Title: Rattus norvegicus Pik3r2, Phosphatidylinositol 3-kinase regulatory subunit beta [A6KA00]

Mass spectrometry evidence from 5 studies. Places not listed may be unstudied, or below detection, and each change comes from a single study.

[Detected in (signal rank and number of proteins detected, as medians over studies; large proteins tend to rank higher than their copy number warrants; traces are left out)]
• hippocampus	#3500 of 7300 (2 studies, 3200 to 3900)
• frontal cortex	#4400 of 6700 (1 study)
• INS-1E cells	#6600 of 10000 (1 study)

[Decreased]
• thapsigargin 200 nM (24 h) vs untreated [rat INS-1E insulinoma cells]: 1.5x (n=2)

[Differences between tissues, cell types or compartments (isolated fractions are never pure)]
• cytoplasm vs total lysate [Rattus norvegicus INS-1E cells]: 2.5x higher (n=3)